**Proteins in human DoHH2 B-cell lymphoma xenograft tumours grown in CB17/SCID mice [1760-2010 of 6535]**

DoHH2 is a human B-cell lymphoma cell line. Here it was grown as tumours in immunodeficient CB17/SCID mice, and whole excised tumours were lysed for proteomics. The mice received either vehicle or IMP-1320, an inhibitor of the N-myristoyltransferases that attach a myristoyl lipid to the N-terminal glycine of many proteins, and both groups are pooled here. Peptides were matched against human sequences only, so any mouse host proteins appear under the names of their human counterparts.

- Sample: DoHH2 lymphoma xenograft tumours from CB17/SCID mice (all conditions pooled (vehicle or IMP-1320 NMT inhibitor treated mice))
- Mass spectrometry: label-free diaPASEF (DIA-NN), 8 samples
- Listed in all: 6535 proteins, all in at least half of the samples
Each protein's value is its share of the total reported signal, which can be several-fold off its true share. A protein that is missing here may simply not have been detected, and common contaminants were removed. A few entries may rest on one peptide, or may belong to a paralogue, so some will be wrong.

rank	gene	description	amount (ppm)	seen in
1760	SLC4A1AP	Kanadaptin	70	8/8
1761	NUP85	Nuclear pore complex protein Nup85	70	8/8
1762	GMPPA	Mannose-1-phosphate guanylyltransferase regulatory subunit alpha	70	8/8
1763	PDXK	Pyridoxal kinase	70	8/8
1764	GTPBP4	GTP-binding protein 4	70	8/8
1765	NSF	Vesicle-fusing ATPase	70	8/8
1766	MTMR12	Myotubularin-related protein 12	70	8/8
1767	RPS29	Small ribosomal subunit protein uS14	70	8/8
1768	ATP6V1F	V-type proton ATPase subunit F	70	8/8
1769	CDC27	Cell division cycle protein 27 homolog	70	8/8
1770	CDC73	Parafibromin	70	8/8
1771	OSBPL11/OSBPL10	Oxysterol-binding protein-related protein 11	69	8/8
1772	CBL	E3 ubiquitin-protein ligase CBL	69	8/8
1773	NRBP1	Nuclear receptor-binding protein	69	8/8
1774	DNAJB11	DnaJ homolog subfamily B member 11	69	8/8
1775	TOMM34	Mitochondrial import receptor subunit TOM34	69	8/8
1776	MRPL39	Large ribosomal subunit protein mL39	69	8/8
1777	LTV1	Protein LTV1 homolog	69	8/8
1778	PRRC1	Protein PRRC1	69	8/8
1779	MRPL54	Large ribosomal subunit protein mL54	69	8/8
1780	CYB5A	Cytochrome b5	69	8/8
1781	SEC13	Protein SEC13 homolog	69	8/8
1782	ROCK2/ROCK1	Rho-associated protein kinase 2	69	8/8
1783	CKS2	Cyclin-dependent kinases regulatory subunit 2	69	8/8
1784	MAGOHB	Protein mago nashi homolog 2	69	8/8
1785	PRPSAP1	Phosphoribosyl pyrophosphate synthase-associated protein 1	69	8/8
1786	SMAD1	Mothers against decapentaplegic homolog 1	69	8/8
1787	BDH1	D-beta-hydroxybutyrate dehydrogenase, mitochondrial	69	8/8
1788	PITHD1	PITH domain-containing protein 1	69	8/8
1789	PLG	Plasminogen	69	8/8
1790	CAST	Calpastatin	69	8/8
1791	QRICH1	Transcriptional regulator QRICH1	68	8/8
1792	TATDN1	Deoxyribonuclease TATDN1	68	8/8
1793	ZPR1	Zinc finger protein ZPR1	68	8/8
1794	FLNB	Filamin-B	68	8/8
1795	AQR	RNA helicase aquarius	68	8/8
1796	CTPS2/CTPS1	CTP synthase 2	68	8/8
1797	TOM1	Target of Myb1 membrane trafficking protein	68	8/8
1798	ERI1	3'-5' exoribonuclease 1	68	8/8
1799	TIFA	TRAF-interacting protein with FHA domain-containing protein A	68	8/8
1800	ARHGEF7	Rho guanine nucleotide exchange factor 7	68	8/8
1801	UAP1L1	UDP-N-acetylhexosamine pyrophosphorylase-like protein 1	68	8/8
1802	DES	Desmin	68	8/8
1803	STK38	Serine/threonine-protein kinase 38	68	8/8
1804	RBBP5	Retinoblastoma-binding protein 5	68	8/8
1805	APIP	Methylthioribulose-1-phosphate dehydratase	68	8/8
1806	SNX12/SNX3	Sorting nexin-12	68	8/8
1807	PTBP2	Polypyrimidine tract-binding protein 2	68	8/8
1808	LARP7	La-related protein 7	68	8/8
1809	KDM1A	Lysine-specific histone demethylase 1A	68	8/8
1810	CCDC25	Coiled-coil domain-containing protein 25	68	8/8
1811	MRPS28	Small ribosomal subunit protein bS1m	68	8/8
1812	ZC3H8	Zinc finger CCCH domain-containing protein 8	68	8/8
1813	POLDIP2	Polymerase delta-interacting protein 2	68	8/8
1814	BCAT2	Branched-chain-amino-acid aminotransferase, mitochondrial	68	8/8
1815	DPF2	Zinc finger protein ubi-d4	67	8/8
1816	CPNE1	Copine-1	67	8/8
1817	AKT1	RAC-alpha serine/threonine-protein kinase	67	8/8
1818	MRPS27	Small ribosomal subunit protein mS27	67	8/8
1819	METTL1	tRNA (guanine-N(7)-)-methyltransferase	67	8/8
1820	IDH3G	Isocitrate dehydrogenase [NAD] subunit gamma, mitochondrial	67	8/8
1821	HERC4	Probable E3 ubiquitin-protein ligase HERC4	67	8/8
1822	MAPKAPK2/MAPKAPK3	MAP kinase-activated protein kinase 2	67	8/8
1823	MRPS10	Small ribosomal subunit protein uS10m	67	8/8
1824	PAG1	Phosphoprotein associated with glycosphingolipid-enriched microdomains 1	67	8/8
1825	UBE4B	Ubiquitin conjugation factor E4 B	67	8/8
1826	MPG	DNA-3-methyladenine glycosylase	67	8/8
1827	PAAF1	Proteasomal ATPase-associated factor 1	67	8/8
1828	MRPL58	Large ribosomal subunit protein mL62	67	8/8
1829	LIN54	Protein lin-54 homolog	67	8/8
1830	ZC3H11A	Zinc finger CCCH domain-containing protein 11A	67	8/8
1831	RFC5	Replication factor C subunit 5	67	8/8
1832	H1-2	Histone H1.2	67	8/8
1833	PAX5	Paired box protein Pax-5	67	8/8
1834	HSPA6/HSPA1A/HSPA1B	Heat shock 70 kDa protein 6	66	8/8
1835	CYB5B	Cytochrome b5 type B	66	8/8
1836	CRLF3	Cytokine receptor-like factor 3	66	8/8
1837	STXBP6	Syntaxin-binding protein 6	66	8/8
1838	EXOSC1	Exosome complex component CSL4	66	8/8
1839	NELFE	Negative elongation factor E	66	8/8
1840	CCS	Copper chaperone for superoxide dismutase	66	8/8
1841	MAN2B1	Lysosomal alpha-mannosidase	66	8/8
1842	HLA-C/HLA-E/HLA-B/…	HLA class I histocompatibility antigen, C alpha chain	66	8/8
1843	DIMT1	Dimethyladenosine transferase	66	8/8
1844	HAL	Histidine ammonia-lyase	66	8/8
1845	LIMD2	LIM domain-containing protein 2	66	8/8
1846	CP	Ceruloplasmin	66	8/8
1847	MRPL40	Large ribosomal subunit protein mL40	66	8/8
1848	DCTN3	Dynactin subunit 3	66	8/8
1849	CDK9	Cyclin-dependent kinase 9	66	8/8
1850	MRPS18B	Small ribosomal subunit protein mS40	66	8/8
1851	MRPL37	Large ribosomal subunit protein mL37	66	8/8
1852	WDR54	WD repeat-containing protein 54	65	8/8
1853	RPS6KA3	Ribosomal protein S6 kinase alpha-3	65	8/8
1854	CMAS	N-acylneuraminate cytidylyltransferase	65	8/8
1855	PDLIM7	PDZ and LIM domain protein 7	65	8/8
1856	GPS1	COP9 signalosome complex subunit 1	65	8/8
1857	RRAGA/RRAGB	Ras-related GTP-binding protein A	65	8/8
1858	NUB1	NEDD8 ultimate buster 1	65	8/8
1859	TAPBP	Tapasin	65	7/8
1860	PSMD10	26S proteasome non-ATPase regulatory subunit 10	65	8/8
1861	WBP2	WW domain-binding protein 2	65	8/8
1862	RAD21	Double-strand-break repair protein rad21 homolog	65	8/8
1863	ISOC2	Isochorismatase domain-containing protein 2	65	8/8
1864	VCPIP1	Deubiquitinating protein VCPIP1	65	8/8
1865	CSAD	Cysteine sulfinic acid decarboxylase	65	8/8
1866	CAPN15	Calpain-15	65	8/8
1867	DERPC	Decreased expression in renal and prostate cancer protein	65	8/8
1868	CDK5	Cyclin-dependent kinase 5	65	8/8
1869	DUS3L	tRNA-dihydrouridine(47) synthase [NAD(P)(+)]-like	65	8/8
1870	TUBG1	Tubulin gamma-1 chain	65	8/8
1871	DYNC1H1	Cytoplasmic dynein 1 heavy chain 1	64	8/8
1872	XRN1	5'-3' exoribonuclease 1	64	8/8
1873	CTH	Cystathionine gamma-lyase	64	8/8
1874	PPP6R3	Serine/threonine-protein phosphatase 6 regulatory subunit 3	64	8/8
1875	DPP9	Dipeptidyl peptidase 9	64	8/8
1876	MRPS31	Small ribosomal subunit protein mS31	64	8/8
1877	FBXL18	F-box/LRR-repeat protein 18	64	8/8
1878	GINS2	DNA replication complex GINS protein PSF2	64	8/8
1879	SH3GL1	Endophilin-A2	64	8/8
1880	DDI2	Protein DDI1 homolog 2	64	8/8
1881	CASQ1	Calsequestrin-1	64	7/8
1882	EHD4	EH domain-containing protein 4	64	8/8
1883	ZC3HAV1	Zinc finger CCCH-type antiviral protein 1	63	8/8
1884	GTPBP1	GTP-binding protein 1	63	8/8
1885	RBM38/RBM24	RNA-binding protein 38	63	8/8
1886	ITIH2	Inter-alpha-trypsin inhibitor heavy chain H2	63	8/8
1887	HEXA	Beta-hexosaminidase subunit alpha	63	8/8
1888	RABEP2	Rab GTPase-binding effector protein 2	63	8/8
1889	ARL2BP	ADP-ribosylation factor-like protein 2-binding protein	63	8/8
1890	COLGALT1	Procollagen galactosyltransferase 1	63	8/8
1891	UBE2T	Ubiquitin-conjugating enzyme E2 T	63	8/8
1892	ARHGEF1	Rho guanine nucleotide exchange factor 1	63	8/8
1893	FIS1	Mitochondrial fission 1 protein	63	8/8
1894	DNAJB6	DnaJ homolog subfamily B member 6	63	8/8
1895	SRP72	Signal recognition particle subunit SRP72	63	8/8
1896	SPC24	Kinetochore protein Spc24	63	8/8
1897	USP47	Ubiquitin carboxyl-terminal hydrolase 47	63	8/8
1898	UBE2A	Ubiquitin-conjugating enzyme E2 A	63	8/8
1899	USO1	General vesicular transport factor p115	63	8/8
1900	CUL3	Cullin-3	63	8/8
1901	SELENOF	Selenoprotein F	63	8/8
1902	CPSF1	Cleavage and polyadenylation specificity factor subunit 1	63	8/8
1903	SETD7	Histone-lysine N-methyltransferase SETD7	62	8/8
1904	NUDCD3	NudC domain-containing protein 3	62	8/8
1905	CCNA2	Cyclin-A2	62	8/8
1906	GTF2F1	General transcription factor IIF subunit 1	62	8/8
1907	KIF11	Kinesin-like protein KIF11	62	8/8
1908	BACH2	Transcription regulator protein BACH2	62	8/8
1909	PTP4A2/PTP4A1	Protein tyrosine phosphatase type IVA 2	62	8/8
1910	TBC1D4	TBC1 domain family member 4	62	8/8
1911	CARS2	Probable cysteine--tRNA ligase, mitochondrial	62	8/8
1912	DDA1	DET1- and DDB1-associated protein 1	62	8/8
1913	NECAP2	Adaptin ear-binding coat-associated protein 2	62	8/8
1914	C4A/C4B	Complement C4-A	62	8/8
1915	SYF2	Pre-mRNA-splicing factor SYF2	62	8/8
1916	BPHL	Serine hydrolase BPHL	62	8/8
1917	NFKB1	Nuclear factor NF-kappa-B p105 subunit	62	8/8
1918	BLOC1S2	Biogenesis of lysosome-related organelles complex 1 subunit 2	61	8/8
1919	NDUFS3	NADH dehydrogenase [ubiquinone] iron-sulfur protein 3, mitochondrial	61	8/8
1920	PTPN7	Tyrosine-protein phosphatase non-receptor type 7	61	8/8
1921	MYH13	Myosin-13	61	7/8
1922	MTCH2	Mitochondrial carrier homolog 2	61	8/8
1923	MRPS17	Small ribosomal subunit protein uS17m	61	8/8
1924	COPS2	COP9 signalosome complex subunit 2	61	8/8
1925	NME7	Nucleoside diphosphate kinase homolog 7	61	8/8
1926	MEMO1	Protein MEMO1	61	8/8
1927	SRA1	Steroid receptor RNA activator 1	61	8/8
1928	OAS2	2'-5'-oligoadenylate synthase 2	61	8/8
1929	CPSF3	Cleavage and polyadenylation specificity factor subunit 3	61	8/8
1930	HEBP2	Heme-binding protein 2	61	8/8
1931	NUSAP1	Nucleolar and spindle-associated protein 1	61	8/8
1932	LPCAT1	Lysophosphatidylcholine acyltransferase 1	61	7/8
1933	MRPL11	Large ribosomal subunit protein uL11m	61	8/8
1934	ZC3H18	Zinc finger CCCH domain-containing protein 18	61	8/8
1935	AKAP9	A-kinase anchor protein 9	61	8/8
1936	PHYH	Phytanoyl-CoA dioxygenase, peroxisomal	61	8/8
1937	MYOM1	Myomesin-1	61	7/8
1938	TOP2A	DNA topoisomerase 2-alpha	60	8/8
1939	MRPL16	Large ribosomal subunit protein uL16m	60	8/8
1940	RABGGTA	Geranylgeranyl transferase type-2 subunit alpha	60	8/8
1941	SNX17	Sorting nexin-17	60	8/8
1942	UQCRB	Cytochrome b-c1 complex subunit 7	60	8/8
1943	SNRNP40	U5 small nuclear ribonucleoprotein 40 kDa protein	60	8/8
1944	CDKN2C	Cyclin-dependent kinase 4 inhibitor C	60	8/8
1945	STAMBP	STAM-binding protein	60	8/8
1946	TFRC	Transferrin receptor protein 1	60	8/8
1947	PPP1R9B	Neurabin-2	60	8/8
1948	QTRT2	Queuine tRNA-ribosyltransferase accessory subunit 2	60	8/8
1949	AK6	Adenylate kinase isoenzyme 6	60	8/8
1950	GCLM	Glutamate--cysteine ligase regulatory subunit	60	8/8
1951	PGAM5	Serine/threonine-protein phosphatase PGAM5, mitochondrial	60	8/8
1952	SAP30BP	SAP30-binding protein	60	8/8
1953	KPNA3	Importin subunit alpha-4	60	8/8
1954	CELF1	CUGBP Elav-like family member 1	60	8/8
1955	WDR18	WD repeat-containing protein 18	60	8/8
1956	PPP1R10	Serine/threonine-protein phosphatase 1 regulatory subunit 10	60	8/8
1957	OTUD6B	Deubiquitinase OTUD6B	60	8/8
1958	WDR4	tRNA (guanine-N(7)-)-methyltransferase non-catalytic subunit WDR4	59	8/8
1959	HDHD2	Haloacid dehalogenase-like hydrolase domain-containing protein 2	59	8/8
1960	POFUT1	GDP-fucose protein O-fucosyltransferase 1	59	8/8
1961	SRP54	Signal recognition particle subunit SRP54	59	8/8
1962	PGP	Glycerol-3-phosphate phosphatase	59	8/8
1963	HMGA1	High mobility group protein HMG-I/HMG-Y	59	8/8
1964	PDPR	Pyruvate dehydrogenase phosphatase regulatory subunit, mitochondrial	59	8/8
1965	ROCK1	Rho-associated protein kinase 1	59	8/8
1966	TMEM263	Transmembrane protein 263	59	8/8
1967	MRPL41	Large ribosomal subunit protein mL41	59	8/8
1968	RAVER1	Ribonucleoprotein PTB-binding 1	59	8/8
1969	GPHN	Gephyrin	59	8/8
1970	XDH	Xanthine dehydrogenase/oxidase	59	8/8
1971	KNSTRN	Small kinetochore-associated protein	59	8/8
1972	GPX1	Glutathione peroxidase 1	59	8/8
1973	MTHFR	Methylenetetrahydrofolate reductase (NADPH)	59	8/8
1974	GSR	Glutathione reductase, mitochondrial	58	8/8
1975	PNN	Pinin	58	8/8
1976	RFC3	Replication factor C subunit 3	58	8/8
1977	TRIP6	Thyroid receptor-interacting protein 6	58	8/8
1978	DRG2	Developmentally-regulated GTP-binding protein 2	58	8/8
1979	CSTF1	Cleavage stimulation factor subunit 1	58	8/8
1980	ASH2L	Set1/Ash2 histone methyltransferase complex subunit ASH2	58	8/8
1981	TMSB15A/TMSB15B/TMSB15C	Thymosin beta-15A	58	8/8
1982	STRN	Striatin	58	8/8
1983	AK3	GTP:AMP phosphotransferase AK3, mitochondrial	58	8/8
1984	PYCR1	Pyrroline-5-carboxylate reductase 1, mitochondrial	58	8/8
1985	ENDOG	Endonuclease G, mitochondrial	58	8/8
1986	LIMS1	LIM and senescent cell antigen-like-containing domain protein 1	58	8/8
1987	CUL4A	Cullin-4A	58	8/8
1988	PRRC2C	Protein PRRC2C	58	8/8
1989	SEPSECS	O-phosphoseryl-tRNA(Sec) selenium transferase	58	8/8
1990	MTHFS	5-formyltetrahydrofolate cyclo-ligase	58	8/8
1991	CEP135	Centrosomal protein of 135 kDa	58	8/8
1992	LXN	Latexin	58	8/8
1993	DDX20	Probable ATP-dependent RNA helicase DDX20	58	8/8
1994	RRM2B	Ribonucleoside-diphosphate reductase subunit M2 B	58	8/8
1995	SERPINB8/SERPINB6	Serpin B8	58	8/8
1996	TRMT61A	tRNA (adenine(58)-N(1))-methyltransferase catalytic subunit TRMT61A	58	8/8
1997	GPX3	Glutathione peroxidase 3	58	8/8
1998	KBTBD8	Kelch repeat and BTB domain-containing protein 8	58	8/8
1999	PTPRE	Receptor-type tyrosine-protein phosphatase epsilon	58	8/8
2000	PALS2	Protein PALS2	58	8/8
2001	USP11	Ubiquitin carboxyl-terminal hydrolase 11	58	8/8
2002	NMRAL1	NmrA-like family domain-containing protein 1	57	8/8
2003	IMPA2	Inositol monophosphatase 2	57	8/8
2004	EXOSC5	Exosome complex component RRP46	57	8/8
2005	ANXA1	Annexin A1	57	8/8
2006	CHEK2	Serine/threonine-protein kinase Chk2	57	8/8
2007	RNF114	E3 ubiquitin-protein ligase RNF114	57	8/8
2008	MRPS35	Small ribosomal subunit protein mS35	57	8/8
2009	CEP170/CEP170B	Centrosomal protein of 170 kDa	57	8/8
2010	DHPS	Deoxyhypusine synthase	57	8/8